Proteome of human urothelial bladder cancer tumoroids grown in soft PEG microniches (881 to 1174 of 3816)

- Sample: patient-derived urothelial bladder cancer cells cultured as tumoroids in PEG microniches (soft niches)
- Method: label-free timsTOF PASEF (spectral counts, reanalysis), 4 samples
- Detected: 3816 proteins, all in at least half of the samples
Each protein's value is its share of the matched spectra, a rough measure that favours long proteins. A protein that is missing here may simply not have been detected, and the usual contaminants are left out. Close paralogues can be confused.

881. RTRAF RNA transcription, translation and transport factor protein | 0.033%
882. TPT1 Translationally-controlled tumor protein | 0.033%
883. GRK2 Beta-adrenergic receptor kinase 1 | 0.033%
884. PRDX3 Thioredoxin-dependent peroxide reductase, mitochondrial | 0.033%
885. ACAD9 Complex I assembly factor ACAD9, mitochondrial | 0.033%
886. ACAT2 Acetyl-CoA acetyltransferase, cytosolic | 0.033%
887. OASL 2'-5'-oligoadenylate synthase-like protein | 0.033%
888. NAE1 NEDD8-activating enzyme E1 regulatory subunit | 0.033%
889. PIR Pirin | 0.033%
890. PDHA1 Pyruvate dehydrogenase E1 component subunit alpha, somatic form, mitochondrial | 0.033%
891. MLEC Malectin | 0.033%
892. S100A8 Protein S100-A8 | 0.033%
893. SNRPA1 U2 small nuclear ribonucleoprotein A' | 0.033%
894. NOLC1 Nucleolar and coiled-body phosphoprotein 1 | 0.033%
895. ANP32A Acidic leucine-rich nuclear phosphoprotein 32 family member A | 0.033%
896. PDXK Pyridoxal kinase | 0.033%
897. LSR Lipolysis-stimulated lipoprotein receptor | 0.033%
898. SRRM1 Serine/arginine repetitive matrix protein 1 | 0.033%
899. FUS RNA-binding protein FUS | 0.033%
900. RPS7 Small ribosomal subunit protein eS7 | 0.033%
901. RPL18A Large ribosomal subunit protein eL20 | 0.033%
902. PRDX2 Peroxiredoxin-2 | 0.033%
903. GNPDA1 Glucosamine-6-phosphate deaminase 1 | 0.033%
904. GRHPR Glyoxylate reductase/hydroxypyruvate reductase | 0.033%
905. RAI14 Ankycorbin | 0.033%
906. HACD3 Very-long-chain (3R)-3-hydroxyacyl-CoA dehydratase 3 | 0.033%
907. ARPC1A Actin-related protein 2/3 complex subunit 1A | 0.033%
908. COPS4 COP9 signalosome complex subunit 4 | 0.033%
909. GOT1 Aspartate aminotransferase, cytoplasmic | 0.033%
910. SLC27A2 Long-chain fatty acid transport protein 2 | 0.033%
911. RPL15 Large ribosomal subunit protein eL15 | 0.033%
912. RPS2 Small ribosomal subunit protein uS5 | 0.033%
913. DTYMK Thymidylate kinase | 0.033%
914. PLXNB2 Plexin-B2 | 0.033%
915. GPS1 COP9 signalosome complex subunit 1 | 0.033%
916. STMN1 Stathmin | 0.033%
917. SMARCC2 SWI/SNF complex subunit SMARCC2 | 0.033%
918. NUP107 Nuclear pore complex protein Nup107 | 0.033%
919. GALNT2 Polypeptide N-acetylgalactosaminyltransferase 2 | 0.033%
920. HMOX2 Heme oxygenase 2 | 0.033%
921. YTHDF1 YTH domain-containing family protein 1 | 0.032%
922. DRG1 Developmentally-regulated GTP-binding protein 1 | 0.032%
923. WBP11 WW domain-binding protein 11 | 0.032%
924. SUCLG2 Succinate--CoA ligase [GDP-forming] subunit beta, mitochondrial | 0.032%
925. FKBP3 Peptidyl-prolyl cis-trans isomerase FKBP3 | 0.032%
926. VPS4B Vacuolar protein sorting-associated protein 4B | 0.032%
927. BUB3 Mitotic checkpoint protein BUB3 | 0.032%
928. CCAR1 Cell division cycle and apoptosis regulator protein 1 | 0.032%
929. FERMT1 Fermitin family homolog 1 | 0.032%
930. PSMD14 26S proteasome non-ATPase regulatory subunit 14 | 0.032%
931. EBNA1BP2 Probable rRNA-processing protein EBP2 | 0.032%
932. HIBCH 3-hydroxyisobutyryl-CoA hydrolase, mitochondrial | 0.032%
933. AP3D1 AP-3 complex subunit delta-1 | 0.032%
934. RAB11FIP1 Rab11 family-interacting protein 1 | 0.032%
935. TMED2 Transmembrane emp24 domain-containing protein 2 | 0.032%
936. PLAA Phospholipase A-2-activating protein | 0.032%
937. TMX1 Thioredoxin-related transmembrane protein 1 | 0.032%
938. AHCTF1 Protein ELYS | 0.032%
939. TJP2 Tight junction protein 2 | 0.032%
940. SFXN1 Sideroflexin-1 | 0.032%
941. ARHGDIA Rho GDP-dissociation inhibitor 1 | 0.032%
942. NDUFV1 NADH dehydrogenase [ubiquinone] flavoprotein 1, mitochondrial | 0.032%
943. AK2 Adenylate kinase 2, mitochondrial | 0.032%
944. ZNF638 Zinc finger protein 638 | 0.032%
945. RPL26 Large ribosomal subunit protein uL24 | 0.032%
946. SCRIB Protein scribble homolog | 0.032%
947. PFN1 Profilin-1 | 0.032%
948. HNRNPF Heterogeneous nuclear ribonucleoprotein F | 0.032%
949. ZFR Zinc finger RNA-binding protein | 0.032%
950. RPS21 Small ribosomal subunit protein eS21 | 0.032%
951. CRKL Crk-like protein | 0.032%
952. FAF2 FAS-associated factor 2 | 0.032%
953. STK26 Serine/threonine-protein kinase 26 | 0.032%
954. GALNT3 Polypeptide N-acetylgalactosaminyltransferase 3 | 0.031%
955. MTREX Exosome RNA helicase MTR4 | 0.031%
956. MCM4 DNA replication licensing factor MCM4 | 0.031%
957. ADSL Adenylosuccinate lyase | 0.031%
958. HMGN1 Non-histone chromosomal protein HMG-14 | 0.031%
959. RRM2 Ribonucleoside-diphosphate reductase subunit M2 | 0.031%
960. AIP AH receptor-interacting protein | 0.031%
961. HDHD5 Haloacid dehalogenase-like hydrolase domain-containing 5 | 0.031%
962. RPS11 Small ribosomal subunit protein uS17 | 0.031%
963. COPS6 COP9 signalosome complex subunit 6 | 0.031%
964. EIF3I Eukaryotic translation initiation factor 3 subunit I | 0.031%
965. PSPC1 Paraspeckle component 1 | 0.031%
966. ASS1 Argininosuccinate synthase | 0.031%
967. XPO5 Exportin-5 | 0.031%
968. SAR1A Small COPII coat GTPase SAR1A | 0.031%
969. RPA1 Replication protein A 70 kDa DNA-binding subunit | 0.031%
970. LGALS3BP Galectin-3-binding protein | 0.031%
971. EIF2AK2 Interferon-induced, double-stranded RNA-activated protein kinase | 0.031%
972. TOMM40 Mitochondrial import receptor subunit TOM40 homolog | 0.031%
973. GRPEL1 GrpE protein homolog 1, mitochondrial | 0.031%
974. SNRNP40 U5 small nuclear ribonucleoprotein 40 kDa protein | 0.031%
975. EIF3G Eukaryotic translation initiation factor 3 subunit G | 0.031%
976. ATXN2L Ataxin-2-like protein | 0.031%
977. PDS5B Sister chromatid cohesion protein PDS5 homolog B | 0.031%
978. AK3 GTP:AMP phosphotransferase AK3, mitochondrial | 0.031%
979. ETFA Electron transfer flavoprotein subunit alpha, mitochondrial | 0.031%
980. BAIAP2L1 BAR/IMD domain-containing adapter protein 2-like 1 | 0.031%
981. KDM1A Lysine-specific histone demethylase 1A | 0.031%
982. DNAJB1 DnaJ homolog subfamily B member 1 | 0.031%
983. SET Protein SET | 0.031%
984. CYP4F11 Cytochrome P450 4F11 | 0.031%
985. RPS20 Small ribosomal subunit protein uS10 | 0.031%
986. CPNE1 Copine-1 | 0.031%
987. RAB1B Ras-related protein Rab-1B | 0.031%
988. DBI Acyl-CoA-binding protein | 0.031%
989. RPS6KA1 Ribosomal protein S6 kinase alpha-1 | 0.031%
990. EIF2B4 Translation initiation factor eIF2B subunit delta | 0.031%
991. CLINT1 Clathrin interactor 1 | 0.031%
992. PRPS2 Ribose-phosphate pyrophosphokinase 2 | 0.031%
993. PACSIN2 Protein kinase C and casein kinase substrate in neurons protein 2 | 0.031%
994. OCIAD1 OCIA domain-containing protein 1 | 0.031%
995. MYO18A Unconventional myosin-XVIIIa | 0.03%
996. RRM1 Ribonucleoside-diphosphate reductase large subunit | 0.03%
997. SNRPB Small nuclear ribonucleoprotein-associated proteins B and B' | 0.03%
998. WDR43 WD repeat-containing protein 43 | 0.03%
999. PSMB4 Proteasome subunit beta type-4 | 0.03%
1000. PAFAH1B1 Platelet-activating factor acetylhydrolase IB subunit beta | 0.03%
1001. NCOA5 Nuclear receptor coactivator 5 | 0.03%
1002. EWSR1 RNA-binding protein EWS | 0.03%
1003. SNCG Gamma-synuclein | 0.03%
1004. CD2AP CD2-associated protein | 0.03%
1005. DDX54 ATP-dependent RNA helicase DDX54 | 0.03%
1006. PRXL2A Peroxiredoxin-like 2A | 0.03%
1007. WDR5 WD repeat-containing protein 5 | 0.03%
1008. PDLIM5 PDZ and LIM domain protein 5 | 0.03%
1009. WDR11 WD repeat-containing protein 11 | 0.03%
1010. ACSF2 Medium-chain acyl-CoA ligase ACSF2, mitochondrial | 0.03%
1011. AP2M1 AP-2 complex subunit mu | 0.03%
1012. MISP Mitotic interactor and substrate of PLK1 | 0.03%
1013. GPX1 Glutathione peroxidase 1 | 0.03%
1014. XPNPEP1 Xaa-Pro aminopeptidase 1 | 0.03%
1015. SRPK1 SRSF protein kinase 1 | 0.03%
1016. TCERG1 Transcription elongation regulator 1 | 0.03%
1017. NOC3L Nucleolar complex protein 3 homolog | 0.03%
1018. RSL1D1 Ribosomal L1 domain-containing protein 1 | 0.03%
1019. EML2 Echinoderm microtubule-associated protein-like 2 | 0.03%
1020. SYMPK Symplekin | 0.03%
1021. ELP1 Elongator complex protein 1 | 0.03%
1022. FDFT1 Squalene synthase | 0.03%
1023. RPL35A Large ribosomal subunit protein eL33 | 0.03%
1024. SSR4 Translocon-associated protein subunit delta | 0.03%
1025. TP53BP1 TP53-binding protein 1 | 0.03%
1026. S100P Protein S100-P | 0.029%
1027. SLC2A1 Solute carrier family 2, facilitated glucose transporter member 1 | 0.029%
1028. AP1G1 AP-1 complex subunit gamma-1 | 0.029%
1029. MARCKS Myristoylated alanine-rich C-kinase substrate | 0.029%
1030. NCEH1 Neutral cholesterol ester hydrolase 1 | 0.029%
1031. AIMP1 Aminoacyl tRNA synthase complex-interacting multifunctional protein 1 | 0.029%
1032. APEX1 DNA repair nuclease/redox regulator APEX1 | 0.029%
1033. NUP160 Nuclear pore complex protein Nup160 | 0.029%
1034. RPS19 Small ribosomal subunit protein eS19 | 0.029%
1035. GNL1 Guanine nucleotide-binding protein-like 1 | 0.029%
1036. HMGA1 High mobility group protein HMG-I/HMG-Y | 0.029%
1037. VDAC3 Non-selective voltage-gated ion channel VDAC3 | 0.029%
1038. SLTM SAFB-like transcription modulator | 0.029%
1039. SOD2 Superoxide dismutase [Mn], mitochondrial | 0.029%
1040. ATL3 Atlastin-3 | 0.029%
1041. ATP6V0A1 V-type proton ATPase 116 kDa subunit a 1 | 0.029%
1042. POP1 Ribonucleases P/MRP protein subunit POP1 | 0.029%
1043. RPL21 Large ribosomal subunit protein eL21 | 0.029%
1044. PRKAR2A cAMP-dependent protein kinase type II-alpha regulatory subunit | 0.029%
1045. PLRG1 Pleiotropic regulator 1 | 0.029%
1046. CUL1 Cullin-1 | 0.029%
1047. SETD3 Actin-histidine N-methyltransferase | 0.029%
1048. NOC2L Nucleolar complex protein 2 homolog | 0.029%
1049. SEC22B Vesicle-trafficking protein SEC22b | 0.029%
1050. LAD1 Ladinin-1 | 0.029%
1051. SLC1A5 Neutral amino acid transporter B(0) | 0.029%
1052. PSMA5 Proteasome subunit alpha type-5 | 0.029%
1053. AHR Aryl hydrocarbon receptor | 0.029%
1054. KHDRBS1 KH domain-containing, RNA-binding, signal transduction-associated protein 1 | 0.029%
1055. GDI1 Rab GDP dissociation inhibitor alpha | 0.029%
1056. TACSTD2 Tumor-associated calcium signal transducer 2 | 0.029%
1057. ITGAV Integrin alpha-V | 0.029%
1058. SCCPDH Saccharopine dehydrogenase-like oxidoreductase | 0.029%
1059. VRK1 Serine/threonine-protein kinase VRK1 | 0.029%
1060. MAGOHB Protein mago nashi homolog 2 | 0.029%
1061. ZNF326 DBIRD complex subunit ZNF326 | 0.029%
1062. NIPSNAP1 Protein NipSnap homolog 1 | 0.029%
1063. SH3BGRL Adapter SH3BGRL | 0.029%
1064. SNRPD2 Small nuclear ribonucleoprotein Sm D2 | 0.029%
1065. NANS N-acetylneuraminate-9-phosphate synthase | 0.029%
1066. NAGK N-acetyl-D-glucosamine kinase | 0.029%
1067. EXOSC10 Exosome complex component 10 | 0.029%
1068. KPNA2 Importin subunit alpha-1 | 0.029%
1069. NUP50 Nuclear pore complex protein Nup50 | 0.029%
1070. OAS3 2'-5'-oligoadenylate synthase 3 | 0.029%
1071. RAB21 Ras-related protein Rab-21 | 0.029%
1072. CLIC1 Chloride intracellular channel protein 1 | 0.029%
1073. HM13 Signal peptide peptidase | 0.029%
1074. FKBP10 Peptidyl-prolyl cis-trans isomerase FKBP10 | 0.029%
1075. PSME3 Proteasome activator complex subunit 3 | 0.029%
1076. GLS Glutaminase kidney isoform, mitochondrial | 0.028%
1077. RBM10 RNA-binding protein 10 | 0.028%
1078. ZC3H14 Zinc finger CCCH domain-containing protein 14 | 0.028%
1079. L2HGDH L-2-hydroxyglutarate dehydrogenase, mitochondrial | 0.028%
1080. POLDIP2 Polymerase delta-interacting protein 2 | 0.028%
1081. RPS8 Small ribosomal subunit protein eS8 | 0.028%
1082. RPL9 Large ribosomal subunit protein uL6 | 0.028%
1083. GLB1 Beta-galactosidase | 0.028%
1084. ACTL6A Actin-like protein 6A | 0.028%
1085. GAPVD1 GTPase-activating protein and VPS9 domain-containing protein 1 | 0.028%
1086. NOL6 Nucleolar protein 6 | 0.028%
1087. TOMM34 Mitochondrial import receptor subunit TOM34 | 0.028%
1088. SEC61A1 Protein transport protein Sec61 subunit alpha isoform 1 | 0.028%
1089. AHCYL2 Adenosylhomocysteinase 3 | 0.028%
1090. FEN1 Flap endonuclease 1 | 0.028%
1091. PTGES2 Prostaglandin E synthase 2 | 0.028%
1092. SLC25A11 Mitochondrial 2-oxoglutarate/malate carrier protein | 0.028%
1093. AGK Acylglycerol kinase, mitochondrial | 0.028%
1094. DDT D-dopachrome decarboxylase | 0.028%
1095. RBM47 RNA-binding protein 47 | 0.028%
1096. HAT1 Histone acetyltransferase type B catalytic subunit | 0.028%
1097. YWHAH 14-3-3 protein eta | 0.028%
1098. SRSF10 Serine/arginine-rich splicing factor 10 | 0.028%
1099. PIP4K2C Phosphatidylinositol 5-phosphate 4-kinase type-2 gamma | 0.028%
1100. DNPEP Aspartyl aminopeptidase | 0.028%
1101. GHITM Growth hormone-inducible transmembrane protein | 0.028%
1102. UTP15 U3 small nucleolar RNA-associated protein 15 homolog | 0.028%
1103. GNAI3 Guanine nucleotide-binding protein G(i) subunit alpha-3 | 0.028%
1104. CTPS1 CTP synthase 1 | 0.028%
1105. PMPCB Mitochondrial-processing peptidase subunit beta | 0.028%
1106. ADD1 Alpha-adducin | 0.028%
1107. ERAP2 Endoplasmic reticulum aminopeptidase 2 | 0.028%
1108. ERLIN2 Erlin-2 | 0.028%
1109. SUCLG1 Succinate--CoA ligase [ADP/GDP-forming] subunit alpha, mitochondrial | 0.028%
1110. GSTO1 Glutathione S-transferase omega-1 | 0.028%
1111. EMD Emerin | 0.028%
1112. NIFK MKI67 FHA domain-interacting nucleolar phosphoprotein | 0.028%
1113. CLIP1 CAP-Gly domain-containing linker protein 1 | 0.028%
1114. NHERF1 Na(+)/H(+) exchange regulatory cofactor NHE-RF1 | 0.028%
1115. MCTS1 Malignant T-cell-amplified sequence 1 | 0.028%
1116. SRP54 Signal recognition particle subunit SRP54 | 0.028%
1117. ASNS Asparagine synthetase [glutamine-hydrolyzing] | 0.027%
1118. SEPTIN11 Septin-11 | 0.027%
1119. SMS Spermine synthase | 0.027%
1120. TMX3 Protein disulfide-isomerase TMX3 | 0.027%
1121. PRPF4 U4/U6 small nuclear ribonucleoprotein Prp4 | 0.027%
1122. GOLGA5 Golgin subfamily A member 5 | 0.027%
1123. PGAM5 Serine/threonine-protein phosphatase PGAM5, mitochondrial | 0.027%
1124. SAMM50 Sorting and assembly machinery component 50 homolog | 0.027%
1125. COTL1 Coactosin-like protein | 0.027%
1126. SEPTIN10 Septin-10 | 0.027%
1127. PRKAA1 5'-AMP-activated protein kinase catalytic subunit alpha-1 | 0.027%
1128. UBE2V1 Ubiquitin-conjugating enzyme E2 variant 1 | 0.027%
1129. BZW2 eIF5-mimic protein 1 | 0.027%
1130. GRB2 Growth factor receptor-bound protein 2 | 0.027%
1131. ERH Enhancer of rudimentary homolog | 0.027%
1132. PML Protein PML | 0.027%
1133. GIGYF2 GRB10-interacting GYF protein 2 | 0.027%
1134. NT5DC1 5'-nucleotidase domain-containing protein 1 | 0.027%
1135. COMT Catechol O-methyltransferase | 0.027%
1136. MPHOSPH10 U3 small nucleolar ribonucleoprotein protein MPP10 | 0.027%
1137. MYG1 MYG1 exonuclease | 0.027%
1138. PSAT1 Phosphoserine aminotransferase | 0.027%
1139. PPFIA1 Liprin-alpha-1 | 0.027%
1140. SPTLC1 Serine palmitoyltransferase 1 | 0.027%
1141. AKR7A2 Aflatoxin B1 aldehyde reductase member 2 | 0.027%
1142. MIA3 Transport and Golgi organization protein 1 homolog | 0.027%
1143. ACBD3 Golgi resident protein GCP60 | 0.027%
1144. SUGT1 Protein SGT1 homolog | 0.027%
1145. CUL3 Cullin-3 | 0.027%
1146. PALLD Palladin | 0.027%
1147. SCAMP3 Secretory carrier-associated membrane protein 3 | 0.027%
1148. ANXA7 Annexin A7 | 0.027%
1149. CHERP Calcium homeostasis endoplasmic reticulum protein | 0.027%
1150. RCN2 Reticulocalbin-2 | 0.027%
1151. PTCD3 Small ribosomal subunit protein mS39 | 0.027%
1152. EEF1B2 Elongation factor 1-beta | 0.027%
1153. PSMB1 Proteasome subunit beta type-1 | 0.027%
1154. TRIP13 Pachytene checkpoint protein 2 homolog | 0.027%
1155. CYC1 Cytochrome c1, heme protein, mitochondrial | 0.027%
1156. IPO4 Importin-4 | 0.027%
1157. PDCD5 Programmed cell death protein 5 | 0.027%
1158. RBM8A RNA-binding protein 8A | 0.027%
1159. ACACA Acetyl-CoA carboxylase 1 | 0.027%
1160. HGS Hepatocyte growth factor-regulated tyrosine kinase substrate | 0.027%
1161. DENR Density-regulated protein | 0.027%
1162. CPSF1 Cleavage and polyadenylation specificity factor subunit 1 | 0.027%
1163. DYNC1LI1 Cytoplasmic dynein 1 light intermediate chain 1 | 0.027%
1164. EXOC3 Exocyst complex component 3 | 0.027%
1165. RTN4 Reticulon-4 | 0.026%
1166. EHD1 EH domain-containing protein 1 | 0.026%
1167. GEMIN5 Gem-associated protein 5 | 0.026%
1168. PSMA6 Proteasome subunit alpha type-6 | 0.026%
1169. CAPRIN1 Caprin-1 | 0.026%
1170. HSPE1 10 kDa heat shock protein, mitochondrial | 0.026%
1171. DNAJA2 DnaJ homolog subfamily A member 2 | 0.026%
1172. CAB39 Calcium-binding protein 39 | 0.026%
1173. RAD23B UV excision repair protein RAD23 homolog B | 0.026%
1174. TRIP12 E3 ubiquitin-protein ligase TRIP12 | 0.026%